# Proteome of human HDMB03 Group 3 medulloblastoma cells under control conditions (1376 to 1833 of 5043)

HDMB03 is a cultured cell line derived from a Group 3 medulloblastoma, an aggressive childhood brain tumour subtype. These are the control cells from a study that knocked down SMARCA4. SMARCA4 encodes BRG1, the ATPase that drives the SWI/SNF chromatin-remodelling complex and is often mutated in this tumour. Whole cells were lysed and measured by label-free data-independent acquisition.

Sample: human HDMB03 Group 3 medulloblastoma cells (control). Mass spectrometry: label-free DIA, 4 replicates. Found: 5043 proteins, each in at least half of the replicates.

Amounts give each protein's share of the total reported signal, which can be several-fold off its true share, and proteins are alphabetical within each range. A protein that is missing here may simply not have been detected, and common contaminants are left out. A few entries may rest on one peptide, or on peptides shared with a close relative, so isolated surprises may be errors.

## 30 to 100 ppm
• ACADVL, Very long-chain specific acyl-CoA dehydrogenase, mitochondrial
• ACSL3, Fatty acid CoA ligase Acsl3
• ACTR2, Actin-related protein 2
• ADD3, Gamma-adducin
• ADK, Adenosine kinase
• ADNP, Activity-dependent neuroprotector homeobox protein
• AFG2A, ATPase family gene 2 protein homolog A
• AHCTF1, Protein ELYS
• AHNAK, Neuroblast differentiation-associated protein AHNAK
• AK1, Adenylate kinase isoenzyme 1
• AK6, Adenylate kinase isoenzyme 6
• AKAP17A, A-kinase anchor protein 17A
• AKR1A1, Aldo-keto reductase family 1 member A1
• AKR7A2, Aflatoxin B1 aldehyde reductase member 2
• AMPD2, AMP deaminase 2
• AP2B1, AP-2 complex subunit beta
• AP2S1, AP-2 complex subunit sigma
• AP3B1, AP-3 complex subunit beta-1
• APEH, Acylamino-acid-releasing enzyme
• APOO, MICOS complex subunit MIC26
• ARFIP1, Arfaptin-1
• ARHGEF2, Rho guanine nucleotide exchange factor 2
• ARID1B, AT-rich interactive domain-containing protein 1B
• ARID2, AT-rich interactive domain-containing protein 2
• ARL6IP5, PRA1 family protein 3
• ARPC5, Actin-related protein 2/3 complex subunit 5
• ARPC5L, Actin-related protein 2/3 complex subunit 5-like protein
• ATP5MF, ATP synthase F(0) complex subunit f, mitochondrial
• ATP6V0D1, V-type proton ATPase subunit d 1
• ATP6V1A, V-type proton ATPase catalytic subunit A
• ATP6V1B2, V-type proton ATPase subunit B, brain isoform
• ATXN10, Ataxin-10
• AUH, Methylglutaconyl-CoA hydratase, mitochondrial
• AUP1, Lipid droplet-regulating VLDL assembly factor AUP1
• AURKB, Aurora kinase B
• BAG6, Large proline-rich protein BAG6
• BAIAP2, BAR/IMD domain-containing adapter protein 2
• BCAT2, Branched-chain-amino-acid aminotransferase, mitochondrial
• BCL2L13, Bcl-2-like protein 13
• BCL7A, B-cell CLL/lymphoma 7 protein family member A
• BCL7B, B-cell CLL/lymphoma 7 protein family member B
• BDH2, Dehydrogenase/reductase SDR family member 6
• BUD31, Protein BUD31 homolog
• CA4, Carbonic anhydrase 4
• CAPN2, Calpain-2 catalytic subunit
• CAST, Calpastatin
• CCDC6, Coiled-coil domain-containing protein 6
• CCDC86, Coiled-coil domain-containing protein 86
• CD47, Leukocyte surface antigen CD47
• CDC40, Pre-mRNA-processing factor 17
• CDC73, Parafibromin
• CDK2, Cyclin-dependent kinase 2
• CDK9, Cyclin-dependent kinase 9
• CENPV, Centromere protein V
• CFAP20, Cilia- and flagella-associated protein 20
• CGGBP1, CGG triplet repeat-binding protein 1
• CHCHD4, Mitochondrial intermembrane space import and assembly protein 40
• CHERP, Calcium homeostasis endoplasmic reticulum protein
• CHMP4B, Charged multivesicular body protein 4b
• CHRAC1, Chromatin accessibility complex protein 1
• CIAO2B, Cytosolic iron-sulfur assembly component 2B
• CIRBP, Cold-inducible RNA-binding protein
• CISD2, CDGSH iron-sulfur domain-containing protein 2
• CLASP2, CLIP-associating protein 2
• CLIP2, CAP-Gly domain-containing linker protein 2
• CNOT1, CCR4-NOT transcription complex subunit 1
• CNPY3, Protein canopy homolog 3
• COA7, Cytochrome c oxidase assembly factor 7
• COMMD4, COMM domain-containing protein 4
• COPG1, Coatomer subunit gamma-1
• COPS3, COP9 signalosome complex subunit 3
• COPZ1, Coatomer subunit zeta-1
• COQ8A, Atypical kinase COQ8A, mitochondrial
• CPNE1, Copine-1
• CPSF1, Cleavage and polyadenylation specificity factor subunit 1
• CPSF3, Cleavage and polyadenylation specificity factor subunit 3
• CPVL, Probable serine carboxypeptidase CPVL
• CREB1, Cyclic AMP-responsive element-binding protein 1
• CRKL, Crk-like protein
• CRNKL1, Crooked neck-like protein 1
• CSTB, Cystatin-B
• CSTF3, Cleavage stimulation factor subunit 3
• CTSB, Cathepsin B
• CYB5B, Cytochrome b5 type B
• DCTN2, Dynactin subunit 2
• DCTN4, Dynactin subunit 4
• DCXR, L-xylulose reductase
• DDRGK1, DDRGK domain-containing protein 1
• DDX19A, ATP-dependent RNA helicase DDX19A
• DDX24, ATP-dependent RNA helicase DDX24
• DDX27, Probable ATP-dependent RNA helicase DDX27
• DDX28, Probable ATP-dependent RNA helicase DDX28
• DDX52, Probable ATP-dependent RNA helicase DDX52
• DDX54, ATP-dependent RNA helicase DDX54
• DENND2A, DENN domain-containing protein 2A
• DHFR, Dihydrofolate reductase
• DHX29, ATP-dependent RNA helicase DHX29
• DIABLO, Diablo IAP-binding mitochondrial protein
• DIAPH2, Protein diaphanous homolog 2
• DIDO1, Death-inducer obliterator 1
• DNAJB1, DnaJ homolog subfamily B member 1
• DNAJC11, DnaJ homolog subfamily C member 11
• DNM2, Dynamin-2
• DNMT1, DNA (cytosine-5)-methyltransferase 1
• DNPEP, Aspartyl aminopeptidase
• DNTTIP2, Deoxynucleotidyltransferase terminal-interacting protein 2
• DPM3, Dolichol-phosphate mannosyltransferase subunit 3
• DPP3, Dipeptidyl peptidase 3
• DRAP1, Dr1-associated corepressor
• DYNC1I2, Cytoplasmic dynein 1 intermediate chain 2
• EIF2AK2, Interferon-induced, double-stranded RNA-activated protein kinase
• EIF4A2, Eukaryotic initiation factor 4A-II
• ELAVL4/ELAVL2, ELAV-like protein 4
• ELOC, Elongin-C
• EMC1, ER membrane protein complex subunit 1
• ENDOG, Endonuclease G, mitochondrial
• ERO1A, ERO1-like protein alpha
• ESF1, ESF1 homolog
• ESYT1, Extended synaptotagmin-1
• ESYT2, Extended synaptotagmin-2
• ETNK1, Ethanolamine kinase 1
• EXOSC10, Exosome complex component 10
• EXOSC3, Exosome complex component RRP40
• EXOSC5, Exosome complex component RRP46
• EXOSC8, Exosome complex component RRP43
• EXOSC9, Exosome complex component RRP45
• FABP5, Fatty acid-binding protein 5
• FADS2, Acyl-CoA 6-desaturase
• FAF1, FAS-associated factor 1
• FAHD1, Oxaloacetate tautomerase FAHD1, mitochondrial
• FAM98B, Protein FAM98B
• FKBP8, Peptidyl-prolyl cis-trans isomerase FKBP8
• FLOT1, Flotillin-1
• FLOT2, Flotillin-2
• FOXK1, Forkhead box protein K1
• GBF1, Golgi-specific brefeldin A-resistance guanine nucleotide exchange factor 1
• GFM1, Elongation factor G, mitochondrial
• GFUS, GDP-L-fucose synthase
• GIT1, ARF GTPase-activating protein GIT1
• GMFB, Glia maturation factor beta
• GNAI3, Guanine nucleotide-binding protein G(i) subunit alpha-3
• GNAS, Guanine nucleotide-binding protein G(s) subunit alpha isoforms short
• GNG5, Guanine nucleotide-binding protein G(I)/G(S)/G(O) subunit gamma-5
• GNPNAT1, Glucosamine 6-phosphate N-acetyltransferase
• GORASP2, Golgi reassembly-stacking protein 2
• GPS1, COP9 signalosome complex subunit 1
• GSPT2, Eukaryotic peptide chain release factor GTP-binding subunit ERF3B
• GSTM1, Glutathione S-transferase Mu 1
• GTF3C1, General transcription factor 3C polypeptide 1
• GTF3C2, General transcription factor 3C polypeptide 2
• GUK1, Guanylate kinase
• HDDC2, 5'-deoxynucleotidase HDDC2
• HDGFL2, Hepatoma-derived growth factor-related protein 2
• HIBCH, 3-hydroxyisobutyryl-CoA hydrolase, mitochondrial
• HINT2, Adenosine 5'-monophosphoramidase HINT2
• HMGN2, Non-histone chromosomal protein HMG-17
• HSD17B12, Very-long-chain 3-oxoacyl-CoA reductase
• HSDL2, Hydroxysteroid dehydrogenase-like protein 2
• HSPA14, Heat shock 70 kDa protein 14
• HSPBP1, Hsp70-binding protein 1
• HTATSF1, 17S U2 SnRNP complex component HTATSF1
• IDH3A, Isocitrate dehydrogenase [NAD] subunit alpha, mitochondrial
• IK, Protein Red
• IMP4, U3 small nucleolar ribonucleoprotein protein IMP4
• IMPG2, Interphotoreceptor matrix proteoglycan 2
• IPO9, Importin-9
• IQGAP1, Ras GTPase-activating-like protein IQGAP1
• IST1, IST1 homolog
• ITGB1, Integrin beta-1
• IVD, Isovaleryl-CoA dehydrogenase, mitochondrial
• IWS1, Protein IWS1 homolog
• JMJD6, Bifunctional arginine demethylase and lysyl-hydroxylase JMJD6
• KDM4B, Lysine-specific demethylase 4B
• LDAH, Lipid droplet-associated hydrolase
• LIMA1, LIM domain and actin-binding protein 1
• LMNA, Prelamin-A/C
• LRBA, Lipopolysaccharide-responsive and beige-like anchor protein
• LRCH1, Leucine-rich repeat and calponin homology domain-containing protein 1
• LRRC42, Leucine-rich repeat-containing protein 42
• LRRC57, Leucine-rich repeat-containing protein 57
• LSM12, Protein LSM12
• LSM2, U6 snRNA-associated Sm-like protein LSm2
• LSM4, U6 snRNA-associated Sm-like protein LSm4
• MANF, Mesencephalic astrocyte-derived neurotrophic factor
• MAPK1, Mitogen-activated protein kinase 1
• MAX, Protein max
• MCCC2, Methylcrotonoyl-CoA carboxylase beta chain, mitochondrial
• MCFD2, Multiple coagulation factor deficiency protein 2
• MCMBP, Mini-chromosome maintenance complex-binding protein
• MCTS1, Malignant T-cell-amplified sequence 1
• MGAT3, Beta-1,4-mannosyl-glycoprotein 4-beta-N-acetylglucosaminyltransferase
• MGST3, Glutathione S-transferase 3, mitochondrial
• MMTAG2, Multiple myeloma tumor-associated protein 2
• MORC2, ATPase MORC2
• MRPL1, Large ribosomal subunit protein uL1m
• MRPL11, Large ribosomal subunit protein uL11m
• MRPL13, Large ribosomal subunit protein uL13m
• MRPL14, Large ribosomal subunit protein uL14m
• MRPL15, Large ribosomal subunit protein uL15m
• MRPL18, Large ribosomal subunit protein uL18m
• MRPL19, Large ribosomal subunit protein bL19m
• MRPL23, Large ribosomal subunit protein uL23m
• MRPL27, Large ribosomal subunit protein bL27m
• MRPL41, Large ribosomal subunit protein mL41
• MRPL43, Large ribosomal subunit protein mL43
• MRPL49, Large ribosomal subunit protein mL49
• MRPL50, Large ribosomal subunit protein mL50
• MRPL58, Large ribosomal subunit protein mL62
• MRPL9, Large ribosomal subunit protein bL9m
• MRPS16, Small ribosomal subunit protein bS16m
• MRPS18A, Large ribosomal subunit protein mL66
• MRPS18B, Small ribosomal subunit protein mS40
• MRPS2, Small ribosomal subunit protein uS2m
• MRPS31, Small ribosomal subunit protein mS31
• MRPS34, Small ribosomal subunit protein mS34
• MRPS6, Small ribosomal subunit protein bS6m
• MRPS9, Small ribosomal subunit protein uS9m
• MTCH1, Mitochondrial carrier homolog 1
• MTPAP, Poly(A) RNA polymerase, mitochondrial
• MTREX, Exosome RNA helicase MTR4
• MYC, Myc proto-oncogene protein
• MYCBP, c-Myc-binding protein
• MYG1, MYG1 exonuclease
• MYO1B, Unconventional myosin-Ib
• NAA20, N-alpha-acetyltransferase 20
• NAA25, N-alpha-acetyltransferase 25, NatB auxiliary subunit
• NAA50, N-alpha-acetyltransferase 50
• NARS2, Asparaginyl-tRNA synthetase
• NAXE, NAD(P)H-hydrate epimerase
• NCAPD2, Condensin complex subunit 1
• NCAPH, Condensin complex subunit 2
• NCBP1, Nuclear cap-binding protein subunit 1
• NCLN, BOS complex subunit NCLN
• NDUFA12, NADH dehydrogenase [ubiquinone] 1 alpha subcomplex subunit 12
• NDUFA6, NADH dehydrogenase [ubiquinone] 1 alpha subcomplex subunit 6
• NDUFAF3, NADH dehydrogenase [ubiquinone] 1 alpha subcomplex assembly factor 3
• NDUFAF4, NADH dehydrogenase [ubiquinone] 1 alpha subcomplex assembly factor 4
• NDUFB3, NADH dehydrogenase [ubiquinone] 1 beta subcomplex subunit 3
• NDUFS4, NADH dehydrogenase [ubiquinone] iron-sulfur protein 4, mitochondrial
• NELFCD, Negative elongation factor C/D
• NEUROD1, Neurogenic differentiation factor 1
• NFYB, Nuclear transcription factor Y subunit beta
• NIP7, 60S ribosome subunit biogenesis protein NIP7 homolog
• NIT2, Omega-amidase NIT2
• NLN, Neurolysin, mitochondrial
• NOC3L, Nucleolar complex protein 3 homolog
• NOC4L, Nucleolar complex protein 4 homolog
• NOL9, Polynucleotide 5'-hydroxyl-kinase NOL9
• NOSIP, Nitric oxide synthase-interacting protein
• NSA2, Ribosome biogenesis protein NSA2 homolog
• NT5DC2, 5'-nucleotidase domain-containing protein 2
• NTMT1, N-terminal Xaa-Pro-Lys N-methyltransferase 1
• NUDCD2, NudC domain-containing protein 2
• NUDCD3, NudC domain-containing protein 3
• NUDT19, Acyl-coenzyme A diphosphatase NUDT19
• NUMA1, Nuclear mitotic apparatus protein 1
• NUP133, Nuclear pore complex protein Nup133
• NUP153, Nuclear pore complex protein Nup153
• NUP160, Nuclear pore complex protein Nup160
• NUP35, Nucleoporin NUP35
• NUP43, Nucleoporin Nup43
• NUP50, Nuclear pore complex protein Nup50
• NUP62, Nuclear pore glycoprotein p62
• NUP98, Nuclear pore complex protein Nup98-Nup96
• NUSAP1, Nucleolar and spindle-associated protein 1
• OAT, Ornithine aminotransferase, mitochondrial
• OGT, UDP-N-acetylglucosamine--peptide N-acetylglucosaminyltransferase 110 kDa subunit
• OSBP, Oxysterol-binding protein 1
• OSGEP, tRNA N6-adenosine threonylcarbamoyltransferase
• OXA1L, Mitochondrial inner membrane protein OXA1L
• OXCT1, Succinyl-CoA:3-ketoacid coenzyme A transferase 1, mitochondrial
• P4HA1, Prolyl 4-hydroxylase subunit alpha-1
• PACSIN2, Protein kinase C and casein kinase substrate in neurons protein 2
• PAK1IP1, p21-activated protein kinase-interacting protein 1
• PALS2, Protein PALS2
• PAM16, Mitochondrial import inner membrane translocase subunit TIM16
• PBDC1, Protein PBDC1
• PBXIP1, Pre-B-cell leukemia transcription factor-interacting protein 1
• PDCD6, Programmed cell death protein 6
• PDK1, [Pyruvate dehydrogenase (acetyl-transferring)] kinase isozyme 1, mitochondrial
• PDS5B, Sister chromatid cohesion protein PDS5 homolog B
• PDXP, Chronophin
• PFDN1, Prefoldin subunit 1
• PFKL, ATP-dependent 6-phosphofructokinase, liver type
• PFKP, ATP-dependent 6-phosphofructokinase, platelet type
• PGLS, 6-phosphogluconolactonase
• PGM2, Phosphopentomutase
• PGM5, Phosphoglucomutase-like protein 5
• PHC2, Polyhomeotic-like protein 2
• PHF3, PHD finger protein 3
• PINX1, PIN2/TERF1-interacting telomerase inhibitor 1
• PITPNB, Phosphatidylinositol transfer protein beta isoform
• PLEKHA5, Pleckstrin homology domain-containing family A member 5
• PLRG1, Pleiotropic regulator 1
• POGZ, Pogo transposable element with ZNF domain
• POLDIP2, Polymerase delta-interacting protein 2
• POLR1A, DNA-directed RNA polymerase I subunit RPA1
• POLR1F, DNA-directed RNA polymerase I subunit RPA43
• POLR2A, DNA-directed RNA polymerase II subunit RPB1
• POLR2B, DNA-directed RNA polymerase II subunit RPB2
• POLR2L, DNA-directed RNA polymerases I, II, and III subunit RPABC5
• POR, NADPH--cytochrome P450 reductase
• PPIG, Peptidyl-prolyl cis-trans isomerase G
• PPIH, Peptidyl-prolyl cis-trans isomerase H
• PPP1R14A, Protein phosphatase 1 regulatory subunit 14A
• PPP1R14B, Protein phosphatase 1 regulatory subunit 14B
• PPP5C, Serine/threonine-protein phosphatase 5
• PRKRA, Interferon-inducible double-stranded RNA-dependent protein kinase activator A
• PRPF3, U4/U6 small nuclear ribonucleoprotein Prp3
• PRPF31, U4/U6 small nuclear ribonucleoprotein Prp31
• PRPF38A, Pre-mRNA-splicing factor 38A
• PRPF4, U4/U6 small nuclear ribonucleoprotein Prp4
• PRPS2, Ribose-phosphate pyrophosphokinase 2
• PRPSAP2, Phosphoribosyl pyrophosphate synthase-associated protein 2
• PRR3, Proline-rich protein 3
• PRRC2A, Protein PRRC2A
• PRRC2C, Protein PRRC2C
• PSMG2, Proteasome assembly chaperone 2
• PTPA, Serine/threonine-protein phosphatase 2A activator
• PUM1, Pumilio homolog 1
• PYCR2, Pyrroline-5-carboxylate reductase 2
• Q6ZS92, Putative uncharacterized protein FLJ45721
• QDPR, Dihydropteridine reductase
• QTRT1, Queuine tRNA-ribosyltransferase catalytic subunit 1
• RAB14, Ras-related protein Rab-14
• RAB18, Ras-related protein Rab-18
• RAB2A, Ras-related protein Rab-2A
• RAB31, Ras-related protein Rab-31
• RAP1GDS1, Rap1 GTPase-GDP dissociation stimulator 1
• RAP2B, Ras-related protein Rap-2b
• RAVER1, Ribonucleoprotein PTB-binding 1
• RBBP7, Histone-binding protein RBBP7
• RBIS, Ribosomal biogenesis factor
• RBM10, RNA-binding protein 10
• RBM26, RNA-binding protein 26
• RCC1L, RCC1-like G exchanging factor-like protein
• RDX, Radixin
• RELA, Transcription factor p65
• REXO2, Oligoribonuclease, mitochondrial
• RFC1, Replication factor C subunit 1
• RFC3, Replication factor C subunit 3
• RFC5, Replication factor C subunit 5
• RHOT1, Mitochondrial Rho GTPase 1
• RIOX2, Ribosomal oxygenase 2
• RMDN3, Regulator of microtubule dynamics protein 3
• RNMT, mRNA cap guanine-N(7) methyltransferase
• RNPEP, Aminopeptidase B
• RP2, Protein XRP2
• RPA1, Replication protein A 70 kDa DNA-binding subunit
• RPA2, Replication protein A 32 kDa subunit
• RPP30, Ribonuclease P protein subunit p30
• RPUSD3, Mitochondrial mRNA pseudouridine synthase RPUSD3
• RRBP1, Ribosome-binding protein 1
• RRM1, Ribonucleoside-diphosphate reductase large subunit
• RRP15, RRP15-like protein
• RSU1, Ras suppressor protein 1
• SCAF4, SR-related and CTD-associated factor 4
• SCARB1, Scavenger receptor class B member 1
• SCARF2, Scavenger receptor class F member 2
• SCLY, Selenocysteine lyase
• SCRN1, Secernin-1
• SDAD1, Protein SDA1 homolog
• SEC24C, Protein transport protein Sec24C
• SEC31A, Protein transport protein Sec31A
• SEC61B, Protein transport protein Sec61 subunit beta
• SEH1L, Nucleoporin SEH1
• SEPHS1, Selenide, water dikinase 1
• SERPINH1, Serpin H1
• SH3GL1, Endophilin-A2
• SLC12A2, Solute carrier family 12 member 2
• SLC29A1, Equilibrative nucleoside transporter 1
• SLC30A1, Proton-coupled zinc antiporter SLC30A1
• SLX9, Ribosome biogenesis protein SLX9 homolog
• SMAD2, Mothers against decapentaplegic homolog 2
• SMARCA4, SWI/SNF-related matrix-associated actin-dependent regulator of chromatin subfamily A member 4
• SMARCD1, SWI/SNF-related matrix-associated actin-dependent regulator of chromatin subfamily D member 1
• SMARCE1, SWI/SNF-related matrix-associated actin-dependent regulator of chromatin subfamily E member 1
• SMN1, Survival motor neuron protein
• SMNDC1, Survival of motor neuron-related-splicing factor 30
• SOAT1, Sterol O-acyltransferase 1
• SON, Protein SON
• SOX5, Transcription factor SOX-5
• SPCS1, Signal peptidase complex subunit 1
• SPCS2, Signal peptidase complex subunit 2
• SPCS3, Signal peptidase complex subunit 3
• SPTLC1, Serine palmitoyltransferase 1
• SRC, Proto-oncogene tyrosine-protein kinase Src
• SRP54, Signal recognition particle subunit SRP54
• SRP72, Signal recognition particle subunit SRP72
• SRPRB, Signal recognition particle receptor subunit beta
• SRSF5, Serine/arginine-rich splicing factor 5
• SSR3, Translocon-associated protein subunit gamma
• STK26, Serine/threonine-protein kinase 26
• SUCLA2, Succinate--CoA ligase [ADP-forming] subunit beta, mitochondrial
• SUGP2, SURP and G-patch domain-containing protein 2
• SUPT4H1, Transcription elongation factor SPT4
• SUPT6H, Transcription elongation factor SPT6
• SUPV3L1, ATP-dependent RNA helicase SUPV3L1, mitochondrial
• SURF6, Surfeit locus protein 6
• SYPL1, Synaptophysin-like protein 1
• TACO1, Translational activator of cytochrome c oxidase 1
• TARS2, Threonine--tRNA ligase, mitochondrial
• TBC1D4, TBC1 domain family member 4
• TFIP11, Tuftelin-interacting protein 11
• THEM6, Protein THEM6
• THOC2, THO complex subunit 2
• THOC6, THO complex subunit 6
• THOP1, Thimet oligopeptidase
• THUMPD1, THUMP domain-containing protein 1
• TIPRL, TIP41-like protein
• TKFC, Triokinase/FMN cyclase
• TLE3, Transducin-like enhancer protein 3
• TM9SF3, Transmembrane 9 superfamily member 3
• TMA16, Translation machinery-associated protein 16
• TMCO1, Calcium load-activated calcium channel
• TMED4, Transmembrane emp24 domain-containing protein 4
• TMED9, Transmembrane emp24 domain-containing protein 9
• TMEM11, Transmembrane protein 11, mitochondrial
• TMEM167A, Protein kish-A
• TMEM43, Transmembrane protein 43
• TOMM34, Mitochondrial import receptor subunit TOM34
• TOR1AIP1, Torsin-1A-interacting protein 1
• TP53RK, EKC/KEOPS complex subunit TP53RK
• TPD52, Tumor protein D52
• TPX2, Targeting protein for Xklp2
• TRIR, Telomerase RNA component interacting RNase
• TUBB3, Tubulin beta-3 chain
• UAP1, UDP-N-acetylhexosamine pyrophosphorylase
• UBA3, NEDD8-activating enzyme E1 catalytic subunit
• UBE2C, Ubiquitin-conjugating enzyme E2 C
• UBE2E3, Ubiquitin-conjugating enzyme E2 E3
• UBLCP1, Ubiquitin-like domain-containing CTD phosphatase 1
• UBQLN2, Ubiquilin-2
• UCK2, Uridine-cytidine kinase 2
• UFL1, E3 UFM1-protein ligase 1
• UQCRB, Cytochrome b-c1 complex subunit 7
• UQCRH, Cytochrome b-c1 complex subunit 6, mitochondrial
• UROD, Uroporphyrinogen decarboxylase
• USO1, General vesicular transport factor p115
• USP7, Ubiquitin carboxyl-terminal hydrolase 7
• UTP15, U3 small nucleolar RNA-associated protein 15 homolog
• UTP3, Something about silencing protein 10
• VKORC1L1, Vitamin K epoxide reductase complex subunit 1-like protein 1
• VPS29, Vacuolar protein sorting-associated protein 29
• VPS4A, Vacuolar protein sorting-associated protein 4A
• WARS1, Tryptophan--tRNA ligase, cytoplasmic
• WDR18, WD repeat-containing protein 18
• WDR33, pre-mRNA 3' end processing protein WDR33
• XPOT, Exportin-T
• YARS2, Tyrosine--tRNA ligase, mitochondrial
• YLPM1, YLP motif-containing protein 1
• ZC3H15, Zinc finger CCCH domain-containing protein 15
• ZFR, Zinc finger RNA-binding protein
• ZMPSTE24, CAAX prenyl protease 1 homolog
• ZNF280D, Zinc finger protein 280D
• ZNF330, Zinc finger protein 330
• ZNF512, Zinc finger protein 512
• ZNF638, Zinc finger protein 638